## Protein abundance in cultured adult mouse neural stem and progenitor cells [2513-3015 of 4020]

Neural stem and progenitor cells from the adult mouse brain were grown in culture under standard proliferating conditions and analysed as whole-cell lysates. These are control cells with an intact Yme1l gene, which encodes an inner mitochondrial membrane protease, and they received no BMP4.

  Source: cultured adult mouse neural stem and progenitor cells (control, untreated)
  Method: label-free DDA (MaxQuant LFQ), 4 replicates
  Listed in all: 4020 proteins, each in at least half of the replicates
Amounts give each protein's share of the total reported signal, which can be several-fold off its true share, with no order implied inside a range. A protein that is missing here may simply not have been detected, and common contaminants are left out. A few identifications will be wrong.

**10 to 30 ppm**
  Aamdc
  Aars2
  Aarsd1
  Abca1
  Abcf3
  Abhd10
  Abhd11
  Abhd4
  Acbd5
  Acot7
  Acot8
  Actr10
  Acyp1
  Acyp2
  Add2
  Adgrl3
  Ado
  Agap1
  Agk
  Ago2
  Agpat3
  Ak1
  Akap9
  Akr1e2
  Alkbh5
  Anapc4
  Anapc7
  Ankle2
  Ano10
  Ap2s1
  Ap3s1
  Apoo
  Arf6
  Arhgap12
  Arhgap31
  Arhgap35
  Arhgap5
  Arhgef1
  Arhgef12
  Arl2bp
  Arl6ip5
  Armcx3
  Arpp19
  Arxes2/Arxes1
  Asap2
  Atad2
  Atl2
  Atp6v1d
  Atpaf1
  Auh
  Baz1a
  Bcat2
  Bccip
  Bche
  Bicd2
  Bmp1
  Bod1l
  Brcc3
  Brd2
  Brd7
  Brox
  Btbd17
  Cadm2
  Camk2d
  Carmil1
  Cbr4
  Ccdc90b
  Ccnd1
  Ccs
  Cct6b
  Cdc123
  Cdc40
  Cdc73
  Cdca7l
  Cdk11b
  Cdk5rap3
  Cdkn1b
  Cert1
  Chchd4
  Chchd5
  Chd7
  Chmp2a
  Chst2
  Chst7
  Ciao1
  Ciao2b
  Cks2
  Clcc1
  Clns1a
  Cmtr1
  Cnot8
  Cnot9
  Coasy
  Col11a1
  Col4a1
  Coq3
  Coq7
  Cox7c
  Creld1
  Crmp1
  Cryzl1
  Csdc2
  Cspg5
  Cul4a
  Cwc22
  Cyp20a1
  D8Ertd738e
  Dars2
  Dcaf13
  Ddr1
  Ddrgk1
  Ddx27
  Degs1
  Dennd2a
  Denr
  Dhrs7b
  Dlg1
  Dnaja3
  Dnajb1
  Dnajb12
  Dnajc1
  Dnajc19
  Dnajc2
  Dnajc5
  Dnm3
  Dock10
  Dpf2
  Dpf3
  Dpm1
  Dpp8
  Dpp9
  Dr1
  Drap1
  Dtna
  Dus3l
  Ehmt2
  Eif2b4
  Eif2b5
  Elmo2
  Elp4
  Emc3
  Emc7
  Enoph1
  Enpp4
  Epn1
  Eri3
  Erlin1
  Esyt2
  Exoc4
  Exosc1
  Exosc3
  Exosc8
  Exosc9
  Fahd1
  Fam114a1
  Fam114a2
  Fam50a
  Far1
  Farp1
  Fchsd2
  Fkbp7
  Fndc3a
  Fnta
  Frg1
  Fth1
  Fundc2
  Fut11
  Fyttd1
  Gabpa
  Gadd45gip1
  Galc
  Gemin5
  Gfpt2
  Gigyf2
  Gla
  Gnai1
  Gne
  Gnpat
  Golga1
  Gpm6a
  Gpsm1
  Gstt1
  Gtf2b
  Gtf2e1
  Gtf2e2
  Gtf2f1
  Gtf3c5
  Hars2
  Herc4
  Hirip3
  Hk2
  Hmga1
  Hmox1
  Hsdl1
  Hspbp1
  Igf1r
  Impa2
  Inpp5f
  IntS13
  Ints14
  Ints5
  Ipo11
  Irf2bp2
  Irgq
  Isoc2a
  Itm2b
  Itpr1
  Jpt2
  Kif11
  Kif15
  Kifc1
  Lage3
  Larp4b
  Lars2
  Lemd3
  Leo1
  Letmd1
  Lgalsl
  Lhpp
  Limd1
  Lmcd1
  Lrrc4b
  Lrrn1
  Lsm7
  Macrod1
  Mad2l1
  Mafg
  Mak16
  Man1b1
  Maob
  Map2k2
  Map2k4
  Map2k6
  Mcat
  Mcee
  Mcrip1
  Mdp1
  Med14
  Mepce
  Mettl3
  Mid1ip1
  Mipep
  Mlst8
  Mmp15
  Mob1a/Mob1b
  Morf4l1
  Mpdz
  Mprip
  Mre11
  Mrpl20
  Mrpl38
  Mrpl42
  Mrpl43
  Mrpl48
  Mrpl58
  Mrps10
  Mrps12
  Mrps17
  Mrps18a
  Mrps21
  Mrps24
  Mrps25
  Mrrf
  Mt1
  Mycbp
  Naa25
  Nap1l5
  Ndufb1
  Nek7
  Nek9
  Nelfa
  Nelfb
  Nfyc
  Ngdn
  Nlgn3
  Noc2l
  Noc3l
  Nol6
  Nol9
  Nop14
  Nop9
  Nosip
  Nphp3
  Npl
  Nqo1
  Nras
  Nt5c2
  Nt5c3a
  Nub1
  Nup188
  Odf2l
  Os9
  Osbpl1a
  Oxnad1
  Pam16
  Parn
  Pbx1
  Pcbp4
  Pde12
  Pdxp
  Pef1
  Pfkp
  Pgrmc2
  Pigk
  Pigs
  Pin4
  Pip4k2b
  Plcd1
  Pld3
  Pnpla8
  Pola2
  Polb
  Pold1
  Polr1c
  Polr2g
  Polr2j
  Ppan
  Ppil2
  Ppil4
  Ppm1a
  Ppm1l
  Ppp1r18
  Ppp2cb
  Ppp2r5a
  Ppp4r3a
  Ppp6r1
  Praf2
  Prkab1
  Prkar2b
  Prpf38b
  Prrc1
  Psme3ip1
  Psmg1
  Psmg3
  Ptpn12
  Ptprs
  Pwp1
  Pwp2
  Pxn
  Pym1
  Q9CYS6 (Uncharacterized protein C2orf72 homolog)
  Q9D937 (Uncharacterized protein C11orf98 homolog)
  Qrich1
  Rab23
  Rab3gap1
  Rab3gap2
  Rab5b
  Rap1gap
  Rars2
  Rassf2
  Rbbp5
  Rbbp6
  Rbms2
  Rbpj
  Rdh14
  Rela
  Rer1
  Rexo2
  Rida
  Rif1
  Rilpl1
  Rmdn1
  Rnaseh2a
  Rnaseh2c
  Rnf213
  Rnpep
  Rpap3
  Rpf2
  Rpp30
  Rprd2
  Rptor
  Rraga/Rragb
  Rrm2
  Rrp7a
  Rwdd1
  S100a10
  Sap130
  Scaf8
  Scamp1
  Scamp2
  Scly
  Sdf4
  Sdhaf2
  Sec11c
  Sec14l2
  Sec16a
  Senp7
  Setd7
  Sh3glb2
  Siae
  Sil1
  Slc25a10
  Slc27a4
  Slc38a3
  Slc6a11
  Smarcd3
  Smc6
  Smpd1
  Smpd4
  Snap29
  Snx18
  Sort1
  Sox8
  Sp1
  Sp3
  Spin1
  Spns1
  Spry4
  Srek1
  Ss18
  Ssr1
  Stag1
  Stam
  Stn1
  Strbp
  Strip1
  Sumo3
  Suox
  Supv3l1
  Svil
  Szrd1
  Tamm41
  Tars2
  Tbc1d1
  Tbcc
  Tbcd
  Tbrg4
  Tdg
  Tead1/Tead3/Tead2/…
  Terf2
  Terf2ip
  Tex10
  Thoc6
  Timm10b
  Timm29
  Tkfc
  Tma7
  Tmem106b
  Tmem109
  Tmem176b
  Tmem214
  Tmem35a
  Tmem87a
  Tmlhe
  Tmod2
  Tomm6
  Tor2a
  Trim32
  Trim33
  Trir
  Trmt2a
  Trps1
  Trrap
  Tspan7
  Ttc1
  Ttc9c
  Tubgcp2
  Tubgcp3
  Txnl4a
  Uba6
  Ube2d2
  Ube2z
  Ubfd1
  Ubr2
  Ufsp2
  Ugdh
  Uqcc2
  Uqcr10
  Urod
  Usp19
  Usp24
  Usp30
  Vasp
  Vmp1
  Vps25
  Vps26c
  Vps28
  Vps36
  Vti1b
  Wapl
  Wdfy1
  Wdr11
  Wdr33
  Wdr37
  Wdr46
  Wdr6
  Wnk1
  Wtap
  Yes1
  Yipf5
  Ykt6
  Ythdf2
  Yy1
  Zc3h11a
  Zfpl1
  Zmat2
  Zmym2
  Znf219
  Znf462
  Znf512
  Zpr1
  Zranb2
  Zwint